Akkermansia muciniphila Amuc_1835, exo-alpha-sialidase

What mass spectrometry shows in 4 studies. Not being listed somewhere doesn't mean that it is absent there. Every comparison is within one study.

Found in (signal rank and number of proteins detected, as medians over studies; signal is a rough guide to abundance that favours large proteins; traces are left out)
• cultured cells | no. 440 of 1100 (2 studies, 380 to 500)
• feces (Mus musculus with Bacteroides caecimuris with Akkermansia muciniphila) | no. 1400 of 3900 (1 study)

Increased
• feces of gnotobiotic mice colonized with Bacteroides caecimuris; added Akkermansia muciniphila vs Bacteroides caecimuris alone, in control mice: quantified only in wild type, +Akkermansia (n=6)
• feces of gnotobiotic mice colonized with Bacteroides caecimuris; added Akkermansia muciniphila vs Bacteroides caecimuris alone, in Hsp60-deleted mice: quantified only in Hsp60 deletion, +Akkermansia (n=6)

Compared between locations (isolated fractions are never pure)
• secreted fractions of Akkermansia muciniphila culture medium; extracellular vesicles vs EV-free supernatant: 5.3-fold lower (n=3)